Fatty acids and bile acids in human stool on a controlled omnivore diet (reversed-phase negative mode)

Healthy adults ate a controlled omnivore diet as inpatients, with an oral vancomycin-neomycin course and a polyethylene glycol bowel purge midway to deplete the gut microbiota. Stool from all days is pooled per person. Less polar acidic metabolites, mainly free fatty acids and bile acids, were measured by C18 reversed-phase LC-MS in negative ion mode.

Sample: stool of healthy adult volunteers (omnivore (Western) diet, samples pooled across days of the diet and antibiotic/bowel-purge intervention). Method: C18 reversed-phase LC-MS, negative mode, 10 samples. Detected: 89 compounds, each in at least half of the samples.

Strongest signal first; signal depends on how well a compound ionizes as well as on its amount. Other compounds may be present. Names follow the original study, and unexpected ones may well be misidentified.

- Oleic acid
- Linoleic acid
- Palmitic acid
- Stearic acid
- Deoxycholic acid
- alpha-Linolenic acid
- Cholic acid
- Arachidonic acid
- Dodecanedioic acid
- Palmitoleic acid
- Myristic acid
- Eicosatrienoic acid
- Hyodeoxycholic acid or Ursodeoxycholic acid
- Capric acid
- Eicosenoic acid
- Margaric acid
- N-Acetylalanine
- Oleanolic acid
- Glucose or Fructose or Galactose
- Arachidic acid
- DHA
- Chenodeoxycholic acid
- Pentadecanoic acid
- Adrenic acid
- 7-Ketodeoxycholic acid
- Taurocholic acid
- FA 20:2
- Glycocholic acid
- Docosapentaenoic acid
- Glycochenodeoxycholic acid
- Taurochenodeoxycholic acid
- FA 17:1
- 2-Hydroxypalmitic acid
- FA 19:1
- Lithocholic acid
- 13-HODE
- Taurodeoxycholic acid
- Mandelic acid
- Maslinic acid
- Erucic acid
- Cinnamoylglycine
- Azelaic acid
- Glycodeoxycholic acid
- 12,13-DiHOME
- 9,10-DiHOME
- EPA
- Pregnenolone sulfate
- 3-Hydroxyoctanoic acid
- Nonadecanoic acid
- Eicosanedioic acid
- Ribothymidine
- Phenyllactic acid
- Tetradecanedioic acid
- Lauric acid
- Myristoleic acid
- Urobilin
- Phytanic acid
- 1,7-Dimethyluric acid
- Glycoursodeoxycholic acid
- Hexadecanedioic acid
- Undecanedioic acid
- Taurohyodeoxycholic acid or Tauroursodeoxycholic acid
- Taurolithocholic acid
- Palmitoylethanolamide
- 17-Methyloctadecanoic acid
- Sebacic acid
- 4-Hydroxyphenylacetic acid
- Porphobilinogen
- 3-Methyladipic acid
- Levulinic acid
- Tauro-alpha-muricholic acid or Tauro-beta-muricholic acid
- 4-Hydroxystyrene
- Glycolithocholic acid
- 2-Hydroxymyristic acid
- Carnosol
- N-Acetyltyrosine
- N-Formylmethionine
- Saccharin
- Indoleacetic acid
- Hydrocinnamic acid
- Salicylic acid
- 3-Hydroxydecanoic acid
- Caproic acid
- 5,6-DiHETE
- alpha-CEHC
- 5-Dodecenoic acid
- 20-Hydroxyecdysone
- Salicyluric acid
- Heptanoic acid

Long-chain fatty acids such as oleic, linoleic, palmitic and stearic acids dominate, followed by the secondary bile acid deoxycholate and the primary bile acid cholate. Plant triterpenes such as oleanolic and maslinic acid, typical of olives, are also detected.